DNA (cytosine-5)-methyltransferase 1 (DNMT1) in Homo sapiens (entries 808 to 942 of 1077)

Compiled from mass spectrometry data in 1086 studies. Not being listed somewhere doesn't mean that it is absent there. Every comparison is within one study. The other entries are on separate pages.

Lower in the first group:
human KOLF2.1J iPSCs differentiated into neurons in culture | day 28 of neuronal differentiation vs undifferentiated iPSCs | 6.2-fold (n=5)
human NGN3-inducible iPSC-derived neurons (NGN3m line) differentiated in culture | day 5 vs day 0 of doxycycline-induced NGN3 differentiation | 2.6-fold (n=3)
human NGN3-inducible iPSC-derived neurons (NGN3m line) differentiated in culture | day 5 vs day 3 of doxycycline-induced NGN3 differentiation | 2.9-fold (n=3)
human Ff-I01 iPSCs differentiated into hepatocyte-like cells in 2D culture | day 4 of differentiation vs day 0 iPSCs | 1.6-fold (n=2)
human Ff-I01 iPSCs differentiated into hepatocyte-like cells in 2D culture | day 7 of differentiation vs day 0 iPSCs | 2.4-fold (n=3)
human Ff-I01 iPSCs differentiated into hepatocyte-like cells in 2D culture | day 9 of differentiation vs day 0 iPSCs | 1.9-fold (n=3)
human Ff-I01 iPSCs differentiated into hepatocyte-like cells in 2D culture | day 11 of differentiation vs day 0 iPSCs | 2.5-fold (n=3); this study has 3 more such comparisons
human K562 cells with SNORD127 gene inactivated | PMA vs untreated, in SNORD127-inactivated cells | 1.8-fold (n=3)
human K562 cells with SNORD98 gene inactivated | PMA vs untreated, in SNORD98-inactivated cells | 2-fold (n=4)
human K562 cells with SNORD91A gene inactivated | PMA vs untreated, in SNORD91A-inactivated cells | 1.8-fold (n=4)
lysosomes isolated by Lyso-IP from human K562 CRISPRi cells (total lysosomal extract) | ATP6V1E1 knockdown vs non-targeting control | 2.3-fold (n=3)
human Kasumi-1 cells | azacitidine (6 h) vs vehicle | 1.5-fold (n=3)
human Kasumi-1 cells | decitabine (6 h) vs vehicle | 1.6-fold (n=3)
human KGN granulosa tumor cells | 50 µM forskolin (24 h) vs ethanol solvent control | 1.8-fold (n=3)
immortalized human KM155C25 skeletal muscle satellite cells | differentiation day 1 (24 h) vs proliferating myoblasts (day -1) | 2.2-fold (n=3)
immortalized human KM155C25 skeletal muscle satellite cells | differentiation day 2 (48 h) vs proliferating myoblasts (day -1) | 2.3-fold (n=3)
immortalized human KM155C25 skeletal muscle satellite cells | differentiation day 3 (72 h) vs proliferating myoblasts (day -1) | 2.2-fold (n=3)
immortalized human KM155C25 skeletal muscle satellite cells | differentiation day 4 (96 h) vs proliferating myoblasts (day -1) | 2.2-fold (n=3)
human LNCaP cells grown in charcoal-stripped serum medium | 10 nM R1881 vs ethanol vehicle | 3.5-fold (n=3)
human LNCaP cells | compound T (48 h) vs DMSO | 2.6-fold (n=3)
human LUHMES cells differentiated towards neurons in culture | day 15 of differentiation vs day 0, wild type | 4-fold (n=3)
monocyte-derived myeloid cells from healthy human blood donors vs monocytes from healthy human blood donors | M1 macrophages vs monocytes | 3.4-fold (n=3)
monocyte-derived myeloid cells from healthy human blood donors vs monocytes from healthy human blood donors | M2 macrophages vs monocytes | 3-fold (n=3)
human MCF7 breast cancer cells | STARD7 shRNA knockdown vs control shRNA | 1.7-fold (n=3)
human MCF7 breast cancer cells | fulvestrant (15 days) vs untreated | 9.4-fold (n=3)
human MDA-MB-231 breast cancer cells | CD44 siRNA knockdown vs control | 1.5-fold (n=3)
human MDA-MB-231 breast cancer cells | palbociclib (7 days) vs DMSO, in serum-containing medium | 4.4-fold (n=2)
human MDA-MB-231 breast cancer cells | palbociclib (7 days) vs DMSO, serum-free medium for the last 24 h | 3.3-fold (n=3)
serum-free culture medium of human MDA-MB-231 breast cancer cells | palbociclib (7 days) vs DMSO | 1.9-fold (n=3)
human MDA-MB-231 breast cancer cells | 500 nM HSND80 (24 h) vs DMSO | 3-fold (n=4)
human MDA-MB-435 cells | CPYPP (10 µM, 24 h) vs untreated | 2.3-fold (n=2)
Mel-167 circulating melanoma tumor cell line with doxycycline-inducible CTTN shRNA | doxycycline-induced CTTN knockdown vs uninduced | 1.9-fold (n=3)
human mesenchymal stem cells during induced adipogenic differentiation | day 2 vs day 0 of adipogenic induction, no inhibitor | 2-fold (n=3)
human MIA PaCa-2 pancreatic cancer cells | JPH203 plus MK-2206 vs JPH203 alone | 1.4-fold (n=3)
human MM.1S multiple myeloma cells | palbociclib (24 h) vs DMSO | 1.7-fold (n=2)
human MM.1S multiple myeloma cells | YKL-06-102 (24 h) vs DMSO | 1.6-fold (n=2)
human MO3.13 oligodendroglial cell line | PMA (96 h) vs untreated | 1.6-fold (n=3)
human MO3.13 oligodendroglial cell line | PMA vs untreated | 1.7-fold (n=3)
human MOLM-13 acute myeloid leukemia cells | 0.5 µM decitabine vs untreated | 2-fold (n=4)
human MOLM-13 acute myeloid leukemia cells | 0.5 µM azacytidine vs untreated | 2.6-fold (n=4)
mitochondria isolated from human MOLM-13 Cas9-expressing leukemia cells | COX4I1 sgRNA vs control sgRNA | 1.3-fold (n=3)
human MOLM-14 acute myeloid leukemia cells | 100 nM crenolanib vs DMSO control | 1.4-fold (n=3)
human MOLM-14 acute myeloid leukemia cells | crenolanib plus HPI-1 combination vs DMSO control | 1.7-fold (n=3)
human NB1 neuroblastoma cells | ALKAL2 with lorlatinib vs ALKAL2 alone, 24 h | 1.6-fold (n=2)
human NCI-H1944 lung adenocarcinoma cells | IFN-γ (48 h) vs no IFN-γ, both with negative control siRNA | 1.5-fold (n=3)
human NCI-H1944 lung adenocarcinoma cells | IFN-γ (48 h) vs no IFN-γ, both with PTP4A1 siRNA | 1.8-fold (n=3)
human NCI-H1975 lung carcinoma cells | TGF-beta (24 h) vs unstimulated | 1.7-fold (n=3)
human NCI-H660 cells | compound T (48 h) vs DMSO | 1.6-fold (n=3)
3D neural stem cell spheroids derived from human SBAD2 iPSCs by neural induction vs human SBAD2 induced pluripotent stem cells | day 21 neural stem cells vs day 0 iPSCs | 1.7-fold (n=5)
human OCI-Ly18 diffuse large B cell lymphoma cells | DOT1L inhibitor plus EZH2 inhibitor vs DMSO | 1.6-fold (n=4)
human OMM2.5 uveal melanoma cells expressing Cas9 with a doxycycline-inducible CDS2 sgRNA | doxycycline-induced CDS2 knockout vs DMSO vehicle | 1.9-fold (n=3)
human high-grade serous ovarian cancer cells | BCL2 inhibitor (72 h) vs DMSO | 2.3-fold (n=3)
human high-grade serous ovarian cancer cells | MEK inhibitor (72 h) vs DMSO | 1.6-fold (n=3)
human PANC-1 pancreatic cancer cells | RMC-7977 (168 h) vs DMSO | 2.3-fold (n=3)
pancreatic cells differentiated in vitro from human embryonic stem cell line HUES8 | day 59 duct-like organoids vs day 13 pancreatic progenitors | 1.6-fold (n=3)
human PaTu-8902 pancreatic cancer cells | 5 uM brequinar (7 days) vs DMSO | 1.5-fold (n=3)
human PC3 cells | compound T (48 h) vs DMSO | 3.6-fold (n=3)
human PC-3 prostate cancer cells | β-boswellic acid (50 µM, 48 h) vs untreated | 1.7-fold (n=3)
human RD-ES Ewing sarcoma cells with doxycycline-inducible EWSR1-FLI1 shRNA | doxycycline-induced EWSR1-FLI1 knockdown vs untreated | 1.6-fold (n=3)
human ReNcell neural stem cells differentiated into neurons | day 3 vs day 0 of neuronal induction, 2D culture | 2.7-fold (n=2)
human ReNcell neural stem cells differentiated into neurons | day 8 vs day 0 of neuronal induction, 2D culture | 3.2-fold (n=2)
human ReNcell neural stem cells differentiated into neurons | day 18 vs day 0 of neuronal induction, 2D culture | 3.2-fold (n=2)
human ReNcell neural stem cells differentiated into neurons | day 3 vs day 0 of neuronal induction, 3D culture | 1.9-fold (n=2); this study has 2 more such comparisons
human RPE1 cells arrested in G1 with palbociclib | palbociclib 6 days vs 2 days | 1.6-fold (n=3)
human SH-SY5Y neuroblastoma cells | differentiated vs undifferentiated, wild type | 1.6-fold (n=3)
human SH-SY5Y neuroblastoma cells | FT671 vs DMSO, undifferentiated | 2.2-fold (n=3)
human SH-SY5Y neuroblastoma cells | retinoic acid then retinoic acid plus TPA in 10% FBS for 6 days vs undifferentiated | 1.9-fold (n=3)
human SH-SY5Y neuroblastoma cells | retinoic acid then retinoic acid plus TPA in 3% FBS for 6 days vs undifferentiated | 1.8-fold (n=3)
human SH-SY5Y neuroblastoma cells | differentiation for 10 days vs undifferentiated, wild type | 7.9-fold (n=3)
human SKBR3 cells | 10-fold excess cysteine vs complete medium (24 h) | 1.6-fold (n=3)
human SK-MEL-239 BRAF V600E melanoma cells | KSR1 knockout vs parental | 1.7-fold (n=3)
patient-derived SU-DIPGXIII diffuse midline glioma cells | FB23-2 (8 µM, 24 h) vs DMSO | 2.7-fold (n=3)
human SW1222 colorectal cancer cells | hypoxia vs normoxia, both at pH 7.4 | 1.5-fold (n=3)
human SW1222 colorectal cancer cells | hypoxia vs normoxia, both at pH 6.4 | 2.3-fold (n=3)
human SW1222 colorectal cancer cells | acidic pH 6.4 vs pH 7.4, both in hypoxia | 1.9-fold (n=3)
human SW620 colorectal cancer cells | oxaliplatin vs untreated, both with scramble siRNA | 3.5-fold (n=3)
human SW620 colorectal cancer cells | oxaliplatin vs untreated, both with OGT knockdown | 7.4-fold (n=3)
human SW620 colorectal adenocarcinoma cells vs human SW480 colorectal adenocarcinoma cells | SW620 vs SW480 cells | 1.4-fold (n=3)
human T-5H-FC#1 myxoid liposarcoma model cells transduced with lentiviral shRNA, grown as adherent monolayer cultures | GPX1 shRNA knockdown vs non-targeting control shRNA | 1.9-fold (n=3)
intact dorsal forebrain-enriched telencephalic organoids grown from human H9 embryonic stem cells | day 60 vs day 40 | 1.4-fold (n=3)
PMA-differentiated human THP-1 macrophages vs human THP-1 cells | PMA-differentiated M0 macrophages vs undifferentiated THP-1 monocytes | 4-fold (n=3)
human U251 glioblastoma cells under continuous temozolomide treatment | temozolomide for 6 days vs untreated | 1.9-fold (n=5)
human U251 glioblastoma cells under continuous temozolomide treatment | temozolomide for 10 days vs untreated | 1.6-fold (n=5)
human U2OS osteosarcoma cells | Nutlin-3a (24 h) vs DMSO, in parental cells | 1.8-fold (n=10)
human U2OS osteosarcoma cells | Nutlin-3a (24 h) vs DMSO, in RFX7 knock-out cells | 1.8-fold (n=10)
human UM-Chor1 chordoma cells expressing Cas9 | TBXT-inhibiting DARPin D4 vs control DARPin E3_5, both with non-targeting sgRNA | 1.6-fold (n=3)
human UM-Chor1 chordoma cells expressing Cas9 | TBXT-inhibiting DARPin D4 vs control DARPin E3_5, both with IGFBP3 knockout | 2-fold (n=3)
human VL-17A cells (HepG2 derivative overexpressing alcohol dehydrogenase and CYP2E1) | 100 mM ethanol for 48 h vs untreated | 2.1-fold (n=5)
human WaGa Merkel cell carcinoma cells | TA shRNA knockdown vs no knockdown, both with doxycycline for 9 days | 2.5-fold (n=3)
human WaGa Merkel cell carcinoma cells | TA shRNA knockdown vs wild type (10 days) | 2.4-fold (n=3)
human WI-38 fibroblast cells | aging vs control | 5.2-fold

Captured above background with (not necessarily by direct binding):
RIME pull-downs from human 42D enzalutamide-resistant prostate cancer cells | ARNTL pull-down vs IgG, enzalutamide-resistant 42D cells | 4-fold (n=4)
RNA pull-downs from nuclear extract of human cultured cells | unmodified AMANZI A RNA pull-down vs sense control RNA pull-down | 2.3-fold (n=3)
streptavidin pull-downs of biotinylated proteins from human cells with doxycycline-inducible TurboID fusions | RAF1 catalytic domain-TurboID vs GFP-TurboID, both serum starved for 20 h | 2.1-fold (n=3)
tagged-bait pull-downs from human Flp-In T-REx 293 cells | ADAR1 p150 EAA mutant bait vs GFP control bait, no interferon | 4-fold (n=3)
BioID proximity-labeling pull-downs from human Flp-In T-REx 293 cells | BirA-ADAR1 p110 vs BirA-GFP, untreated | quantified only in p110 untreated (n=3)
BioID proximity-labeling pull-downs from human Flp-In T-REx 293 cells | BirA-ADAR1 p110 EAA mutant vs BirA-GFP, untreated | quantified only in p110 EAA untreated (n=3)
BioID proximity-labeling pull-downs from human Flp-In T-REx 293 cells | BirA-ADAR1 p110 EAA mutant vs BirA-GFP, both interferon alpha 2a treated | quantified only in p110 EAA IFN (n=3)
biotinylated DNA pull-downs from nuclear extracts of human glioblastoma stem cells | IQGAP3 promoter region 1 DNA pull-down vs control pull-down | 8-fold (n=2)
biotinylated DNA pull-downs from nuclear extracts of human glioblastoma stem cells | IQGAP3 promoter region 2 DNA pull-down vs control pull-down | 10-fold (n=2)
streptavidin pull-downs of biotinylated nuclear proteins from human HCT116 cells | RBM42-APEX2 pull-down vs parental control without APEX2, untreated | 2.4-fold (n=3)
streptavidin pull-downs of biotinylated nuclear proteins from human HCT116 cells | RBM42-APEX2 pull-down vs parental control without APEX2, both etoposide-treated | 2.3-fold (n=3)
streptavidin pull-downs from human HCT116 cells | RPN11-tag pull-down vs untagged wild-type control, both crosslinked | 3.7-fold (n=2)
nascent DNA iPOND pull-downs from human HCT116 cells | EdU-biotin nascent DNA pull-down vs no biotin-azide control | quantified only in untreated (n=3)
proximity-labelled proteins in human Flp-In T-REx 293 UPF3B knockout cells | TurboID-UPF3B wild type vs TurboID control | quantified only in UPF3B wild type (n=3)
streptavidin pull-downs of biotinylated proteins from human HEK293 Flp-In T-REx cells expressing Myc-UltraID constructs | full-length RNPS1-UltraID vs NLS-UltraID control | quantified only in RNPS1 full-length (n=4)
GFP-Trap pull-downs from nuclear-enriched extracts of human HEK293 Flp-In T-REx cells | eGFP-FAN1 pull-down vs parental cells without GFP-FAN1 | 2.8-fold (n=4)
anti-Flag pull-downs from human HEK293 cells stably expressing Flag vector or Flag-GNL3 | Flag-GNL3 pull-down vs Flag vector control pull-down | 5.7-fold (n=3)
anti-HA pull-downs from human HEK293 cells | CPOX-HA pull-down vs mock | 2.2-fold (n=4)
human HEK293T cells, nucleus proximity-labeling samples | BmTyr with Cu labeling vs untransfected | 5.2-fold (n=3)
anti-GFP chromatin pull-downs from human HEK293T cells with doxycycline-induced GFP-tagged protein | ZBTB11-GFP pull-down vs GFP alone | quantified only in ZBTB11-GFP (n=2)
anti-GFP chromatin pull-downs from human HEK293T cells with doxycycline-induced GFP-tagged protein | ZBTB7A-GFP pull-down vs GFP alone | quantified only in ZBTB7A-GFP (n=2)
streptavidin-bead pull-downs from human HEK293T cell lysate | nucleosome pull-down vs empty beads | 36-fold (n=3)
streptavidin-bead pull-downs from human HEK293T cell lysate | chromatosome (unmodified H1.2) pull-down vs empty beads | 26-fold (n=3)
anti-TOPBP1 or control IgG pull-downs from human HEK293TN cells | anti-TOPBP1 pull-down vs control IgG pull-down | quantified only in TOPBP1 IP (n=9)
anti-SOX11 or IgG co-immunoprecipitations from formaldehyde-crosslinked human JeKo-1 mantle cell lymphoma cells | SOX11 antibody pull-down vs IgG control | 2.1-fold (n=3)
anti-GFP pull-downs from human K562 cells | GFP-USP7 pull-down vs GFP alone | 13000-fold (n=3)
RIME pull-downs from human LNCaP prostate cancer cells | ARNTL pull-down vs IgG, cells in FBS | 6.7-fold (n=4)
RIME pull-downs from human LNCaP prostate cancer cells | ARNTL pull-down vs IgG, cells treated with enzalutamide for 48 h | 3.8-fold (n=4)
RIME pull-downs from human MCF-7 cells | ERα pull-down vs IgG, both DMSO-treated | quantified only in ER DMSO (n=4)
RIME pull-downs from human MCF-7 cells | ERα pull-down vs IgG, both dTRIM24-treated | quantified only in ER dTRIM24 (n=4)
RIME pull-downs from human MCF7 cells | anti-ER pull-down vs rabbit IgG, both Nutlin-treated | 19-fold (n=4)
streptavidin pull-downs of biotinylated proteins from human MRC-5/hTERT lung fibroblasts expressing TurboID fusions | IFNAR2-TurboID vs Lyn11-GFP-TurboID, no IFN-α2 | quantified only in IFNAR2 0 min (n=3)
streptavidin pull-downs of biotinylated proteins from human MRC-5/hTERT lung fibroblasts expressing TurboID fusions | IFNAR2-TurboID vs Lyn11-GFP-TurboID, both with IFN-α2 for 20 min | quantified only in IFNAR2 20 min (n=3)
streptavidin pull-downs from patient-derived glioblastoma culture U3017MG | endocytosed biotinylated capture vs control capture, hypoxia | 6.7-fold (n=3)
tandem affinity pull-downs from nuclear extracts of human REH B-cell leukemia cells after 12 h doxycycline induction | DUX4-del50 pull-down vs empty vector pull-down | quantified only in DUX4-del50 (n=3)
nucleic acid affinity pull-downs from lysates of human THP-1 cells | poly(I:C) vs poly(C) | 230-fold (n=4)
EdU-labelled nascent chromatin captured by iPOC from human U2OS cells | EdU-labelled nascent chromatin capture vs no-EdU control | 3.7-fold (n=6)
streptavidin pull-downs from human U2OS Flp-In T-REx cells expressing TurboID fusions, induced with tetracycline for 24 h | TurboID-TAp53β pull-down vs TurboID alone | quantified only in TAp53β (n=3)
streptavidin pull-downs from human U2OS Flp-In T-REx cells expressing TurboID fusions, induced with tetracycline for 24 h | TurboID-Δ133p53β pull-down vs TurboID alone | quantified only in Δ133p53β (n=3)
streptavidin pull-downs from human U2OS Flp-In T-REx cells expressing TurboID fusions, induced with tetracycline for 24 h | TurboID-Δ40p53α pull-down vs TurboID alone | quantified only in Δ40p53α (n=3)
streptavidin pull-downs after antibody-targeted ProtA-Turbo biotinylation in human U937 cells | H3K9me3-targeted ProtA-Turbo vs IgG-targeted control | 3-fold (n=3)
RIME chromatin pull-downs from human VCaP cells | SUMO2/3 pull-down vs IgG control pull-down, vehicle-treated | 13-fold (n=3)

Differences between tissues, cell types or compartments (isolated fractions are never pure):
Homo sapiens | embryonal carcinoma cells vs foreskin fibroblasts | quantified only in EC cells (n=3)
Homo sapiens CD4+ T cells | nucleus vs cytosol, resting cells | 4-fold higher (n=3)